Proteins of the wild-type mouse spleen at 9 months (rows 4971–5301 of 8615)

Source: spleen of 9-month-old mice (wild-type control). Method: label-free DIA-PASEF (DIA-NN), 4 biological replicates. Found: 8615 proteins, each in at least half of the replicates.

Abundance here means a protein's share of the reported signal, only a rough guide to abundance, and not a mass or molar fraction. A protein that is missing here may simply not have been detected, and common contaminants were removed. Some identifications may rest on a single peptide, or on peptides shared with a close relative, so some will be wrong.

| symbol | share (ppm) |
| --- | --- |
| Cpne2 | 15 |
| Riok3 | 15 |
| Ralgps2 | 15 |
| Gtf3c5 | 15 |
| Rbm47 | 15 |
| Kif3b | 15 |
| Hao1 | 15 |
| Sik3 | 15 |
| Ugt2b35 | 15 |
| Slc7a6os | 15 |
| Cd63 | 15 |
| Mrps11 | 15 |
| Bnip2 | 15 |
| Fabp2 | 15 |
| Rad1 | 15 |
| Pcmtd1 | 15 |
| Dtd2 | 15 |
| Nfatc2 | 15 |
| Grcc10 | 15 |
| Dlg3 | 15 |
| Afap1l2 | 15 |
| Tnfaip2 | 15 |
| Mgam | 15 |
| Dcaf5 | 15 |
| Ercc2 | 15 |
| Smpd1 | 15 |
| Slc44a1 | 15 |
| Dnajc10 | 15 |
| Rnf2 | 15 |
| Morf4l2 | 15 |
| Mcur1 | 15 |
| Tom1l1 | 15 |
| Herc1 | 15 |
| Miga2 | 15 |
| Tmem35a | 15 |
| Ascc1 | 15 |
| Mrtfb | 15 |
| Nsrp1 | 15 |
| Zfand6 | 15 |
| Fntb | 15 |
| Bet1l | 15 |
| Tnik | 15 |
| Rbx1 | 15 |
| Cic | 15 |
| Pgs1 | 15 |
| Atp6ap1 | 15 |
| Coq3 | 15 |
| Dclk2 | 15 |
| Pou2f2 | 15 |
| Dsc2 | 15 |
| Sil1 | 15 |
| Rab24 | 15 |
| N4bp2 | 15 |
| Mapkapk3 | 15 |
| Xpnpep3 | 15 |
| Tmem179b | 15 |
| Rmnd1 | 15 |
| Prr14 | 15 |
| Cln8 | 15 |
| Pik3c2a | 15 |
| Ehmt2 | 15 |
| Snx15 | 15 |
| Eogt | 15 |
| Smim8 | 15 |
| Kmt2d | 15 |
| Ndufa11 | 15 |
| Arhgef17 | 15 |
| Alas2 | 15 |
| Tyw1 | 15 |
| Ifrd2 | 15 |
| Amy1 | 15 |
| Trabd | 15 |
| G6pc1 | 15 |
| Selenom | 15 |
| Tifa | 15 |
| Fuca1 | 15 |
| Serpina3n | 15 |
| Uvrag | 15 |
| Als2 | 15 |
| Fes | 15 |
| Emb | 15 |
| Mcee | 15 |
| Kif13a | 15 |
| Nanp | 15 |
| Gnl2 | 15 |
| Saa4 | 15 |
| Ctc1 | 15 |
| Nmd3 | 15 |
| Parp12 | 15 |
| Luzp1 | 14 |
| Vti1a | 14 |
| Bag2 | 14 |
| Exog | 14 |
| Gpaa1 | 14 |
| Mpc1 | 14 |
| Tgoln1 | 14 |
| Trp53rka | 14 |
| Akt1s1 | 14 |
| Alg10b | 14 |
| Pank1 | 14 |
| Wtap | 14 |
| Nrp1 | 14 |
| Skap1 | 14 |
| Kdm2a | 14 |
| Igkv4-55 | 14 |
| Epb41l1 | 14 |
| Sdcbp | 14 |
| Carnmt1 | 14 |
| Eri3 | 14 |
| H2-T23 | 14 |
| Timm17b | 14 |
| Coa3 | 14 |
| Sgo2a | 14 |
| Ighv1-62-2 | 14 |
| Smg1 | 14 |
| Mtmr2 | 14 |
| Rnf214 | 14 |
| Anapc4 | 14 |
| Ppp3cb | 14 |
| Plxdc2 | 14 |
| 25E2 | 14 |
| Mrpl23 | 14 |
| Smad2 | 14 |
| Kif2c | 14 |
| Ttpal | 14 |
| Ep400 | 14 |
| Ano10 | 14 |
| Celsr2 | 14 |
| Caskin2 | 14 |
| Lag3 | 14 |
| Dis3l | 14 |
| Coa7 | 14 |
| Fuca2 | 14 |
| Use1 | 14 |
| Pros1 | 14 |
| Shroom3 | 14 |
| Ifit3 | 14 |
| Rusf1 | 14 |
| Gcat | 14 |
| Rbck1 | 14 |
| Rab31 | 14 |
| Ints5 | 14 |
| Btbd1 | 14 |
| Cyb5r4 | 14 |
| Slc37a4 | 14 |
| Timd4 | 14 |
| Sh3pxd2a | 14 |
| Tox4 | 14 |
| Pex3 | 14 |
| Trav14d-3-dv8 | 14 |
| Cog8 | 14 |
| Ttc7a | 14 |
| Agpat1 | 14 |
| Ubl7 | 14 |
| Borcs6 | 14 |
| Ptprg | 14 |
| Sdf2 | 14 |
| Txnl4a | 14 |
| Mideas | 14 |
| Lrrk1 | 14 |
| Gpat3 | 14 |
| Plpp3 | 14 |
| Slc16a10 | 14 |
| Myd88 | 14 |
| Ctu2 | 14 |
| Hemk2 | 14 |
| Tcn2 | 14 |
| Tcf12 | 14 |
| Unk | 14 |
| Cog6 | 14 |
| Ccdc117 | 14 |
| Stx11 | 14 |
| Acot4 | 14 |
| Pi4kb | 14 |
| Ube2f | 14 |
| Fn3k | 14 |
| Cdc123 | 14 |
| Dnajc17 | 14 |
| Kif22 | 14 |
| Oas1a | 14 |
| Mrpl2 | 14 |
| Aurkb | 14 |
| Pip5k1c | 14 |
| Gpc4 | 14 |
| Farp2 | 14 |
| Itpk1 | 14 |
| Txnrd3 | 14 |
| Abhd4 | 14 |
| Aagab | 14 |
| Tbck | 14 |
| Acbd6 | 14 |
| Ascc2 | 14 |
| Nbn | 14 |
| Fkbp7 | 14 |
| Terf2 | 14 |
| Elmo2 | 14 |
| Gm7977 | 14 |
| Tmf1 | 14 |
| Bst1 | 14 |
| Cd151 | 14 |
| Tmem41b | 14 |
| Eif1ad | 14 |
| Rbm19 | 14 |
| Fggy | 14 |
| Lsm12 | 14 |
| Uimc1 | 14 |
| Chuk | 14 |
| Slc7a2 | 14 |
| Rtn4ip1 | 14 |
| Thbd | 14 |
| Gstm4 | 14 |
| 1810009N02Rik | 14 |
| Ifi203 | 14 |
| Cactin | 14 |
| Qtrt1 | 14 |
| Exosc3 | 14 |
| Nol12 | 14 |
| Afmid | 14 |
| Cyp4a14 | 14 |
| Gigyf1 | 14 |
| Rilpl1 | 14 |
| Rnf14 | 14 |
| Gnpda2 | 14 |
| Cttnbp2nl | 14 |
| Nfkbie | 14 |
| Anapc7 | 14 |
| Ubp1 | 14 |
| Prc1 | 14 |
| 6030458C11Rik | 14 |
| Med23 | 14 |
| Igkv4-86 | 14 |
| Map3k5 | 14 |
| Pole | 14 |
| Dock6 | 14 |
| Rxra | 14 |
| Pex6 | 14 |
| Arid4a | 13 |
| Spryd3 | 13 |
| Cyp4a10 | 13 |
| Sdhaf2 | 13 |
| Tlr3 | 13 |
| Prmt7 | 13 |
| Rpp25l | 13 |
| Mrpl21 | 13 |
| Ddx52 | 13 |
| Erlin1 | 13 |
| Anapc13 | 13 |
| Ralgapa1 | 13 |
| Tigar | 13 |
| Rgs19 | 13 |
| Cox15 | 13 |
| Borcs5 | 13 |
| Lamtor2 | 13 |
| Dym | 13 |
| Prkch | 13 |
| Hps6 | 13 |
| Ntmt1 | 13 |
| Ercc4 | 13 |
| Txndc9 | 13 |
| Dtd1 | 13 |
| Gvin3 | 13 |
| Pfkfb3 | 13 |
| Vma22 | 13 |
| Igkv12-41 | 13 |
| Aven | 13 |
| Slx9 | 13 |
| D3Ertd751e | 13 |
| Rabepk | 13 |
| Gpatch8 | 13 |
| Tesc | 13 |
| Pglyrp1 | 13 |
| Nradd | 13 |
| Cyp4f13 | 13 |
| Fpgs | 13 |
| Mto1 | 13 |
| Stambp | 13 |
| Exosc1 | 13 |
| Fkbp11 | 13 |
| Ddhd2 | 13 |
| Taf7 | 13 |
| Znf598 | 13 |
| Mterf2 | 13 |
| Snip1 | 13 |
| Chi3l1 | 13 |
| Shoc2 | 13 |
| Setdb1 | 13 |
| Otud7b | 13 |
| Haus6 | 13 |
| Sema4d | 13 |
| Slc30a9 | 13 |
| Chac2 | 13 |
| Mapk12 | 13 |
| Nudt12 | 13 |
| Rbm34 | 13 |
| Cdk19 | 13 |
| Rnf113a2 | 13 |
| Pbld2 | 13 |
| Ralbp1 | 13 |
| Cox16 | 13 |
| Fcer2 | 13 |
| Rex1bd | 13 |
| Trim65 | 13 |
| Cenpe | 13 |
| Calhm2 | 13 |
| Gabpb2 | 13 |
| Med9 | 13 |
| Agap2 | 13 |
| Serpina10 | 13 |
| Prph | 13 |
| Edem3 | 13 |
| Aspa | 13 |
| Tmed1 | 13 |
| Tut4 | 13 |
| Zc3h7b | 13 |
| Polr3c | 13 |
| Dnajc19 | 13 |
| D17h6s53e | 13 |
| Borcs7 | 13 |
| Kmt2b | 13 |
| Hykk | 13 |
| Pkig | 13 |
| Snap47 | 13 |
| Khdrbs3 | 13 |
| Tomm40l | 13 |
| Trim21 | 13 |
| Gramd4 | 13 |
| Znf592 | 13 |
| Dnajc5 | 13 |
| Slfn14 | 13 |
| Tmem87a | 13 |
| Tacc3 | 13 |